XP_020927169.1 – ATP-dependent 6-phosphofructokinase, liver type, Sus scrofa

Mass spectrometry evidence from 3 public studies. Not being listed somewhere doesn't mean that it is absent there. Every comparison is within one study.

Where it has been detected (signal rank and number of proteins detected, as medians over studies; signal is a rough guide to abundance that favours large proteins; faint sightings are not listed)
- heart  #360 of 1700 (1 study)
- muscle satellite cells  #620 of 2700 (1 study)
- skeletal muscle (thigh)  #740 of 1700 (1 study)
- skeletal muscle (upper arm)  #770 of 1600 (1 study)
- skeletal muscle  #1100 of 1800 (2 studies, 920 to 1300)